Potassium voltage-gated channel subfamily A member 6 (Kcna6) in Mus musculus

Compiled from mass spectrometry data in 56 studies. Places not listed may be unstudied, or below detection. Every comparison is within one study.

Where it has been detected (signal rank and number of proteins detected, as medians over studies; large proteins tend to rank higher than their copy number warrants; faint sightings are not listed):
- hypothalamus; rank 2100 of 6700 (4 studies, 1800 to 3000)
- thalamus; rank 2700 of 8800 (1 study)
- cultured hippocampal neurons; rank 2400 of 4400 (1 study)
- striatum; rank 3300 of 7800 (3 studies, 2200 to 4500)
- primary neurons; rank 3700 of 9200 (1 study)
- corpus callosum; rank 2800 of 5100 (2 studies, 2700 to 2800)
- nucleus accumbens; rank 3100 of 5400 (1 study)
- cerebral cortex; rank 3600 of 7100 (4 studies, 3400 to 4300)
- brain; rank 3600 of 6100 (21 studies, middle half 3200 to 4100)
- forebrain; rank 4100 of 7600 (1 study)
- cerebellum; rank 3700 of 6300 (2 studies, 3100 to 4400)
- cortex; rank 4000 of 6700 (1 study)
- hippocampus; rank 4100 of 6800 (8 studies, middle half 3400 to 4500)
- cortical neurons; rank 4600 of 8600 (1 study)
- prefrontal cortex; rank 4100 of 6400 (1 study)
- dorsal root ganglion; rank 5500 of 8800 (2 studies, 5400 to 5500)
- hippocampal neurons; rank 5300 of 8000 (1 study)

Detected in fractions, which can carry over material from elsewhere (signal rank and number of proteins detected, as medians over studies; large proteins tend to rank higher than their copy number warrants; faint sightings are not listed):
- brain and spinal cord, myelin; rank 1200 of 4400 (1 study)
- striatum, synaptosomes; rank 1800 of 7800 (1 study)

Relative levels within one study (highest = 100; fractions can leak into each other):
- brain 100, liver 18, kidney 12
- dorsal spinal cord 100, dorsal root ganglion 43, sciatic nerve 16

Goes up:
- 4 weeks vs 1 week of age [brain of C57BL/6J mice]: 1.7-fold (n=9)
- CMTR1 conditional knockout (Emx1-Cre) vs wild type [hippocampus of 10-week-old male mice]: 1.4-fold (n=4)

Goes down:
- lysolecithin lesion at 14 dpi vs no injection [corpus callosum of mice]: 1.6-fold (n=5)

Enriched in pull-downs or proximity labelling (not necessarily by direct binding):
- light irradiation (50 mA) vs no light [biotin-labeled proteins enriched from mouse cerebellum after in vivo photo-proximity labeling with GRID2 nanobody Nb381-DBF and labeling reagent 3 (Hyd-PEG4-dBt)]: 2.2-fold (n=2)
- PSD95 intrabody-TurboID vs control TurboID, AppNL-G-F mice, 6 months [biotinylated proteins captured from hippocampal CA1 pyramidal neurons of mice]: 2.5-fold (n=4)
- PSD95 intrabody-TurboID vs control TurboID [biotinylated proteins captured from hippocampal CA1 pyramidal neurons of mice]: 2.4-fold (n=4)
- PSD-targeted TurboID vs no TurboID [streptavidin pull-downs from somatosensory cortex of Tlx3-Cre mice (layer 5 IT neurons)]: 5.2-fold (n=2)
- PSD-targeted TurboID vs cytoplasmic TurboID [streptavidin pull-downs from somatosensory cortex of Tlx3-Cre mice (layer 5 IT neurons)]: 2.6-fold (n=3)
- Anxa1-Cre APEX2 pull-down vs Cre-negative control, Lrrk2 G2019S vehicle [streptavidin pull-downs of APEX2-biotinylated proteins from the striatum of adult mice with Anxa1-Cre-targeted dopamine axons]: 6.2-fold (n=3)

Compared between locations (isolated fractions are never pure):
- dorsal spinal cord vs dorsal root ganglia [Mus musculus]: 2.3-fold higher (n=6)
- kidney vs brain [Mus musculus]: 8.4-fold lower (n=2)
- liver vs brain [Mus musculus]: 5.5-fold lower (n=2)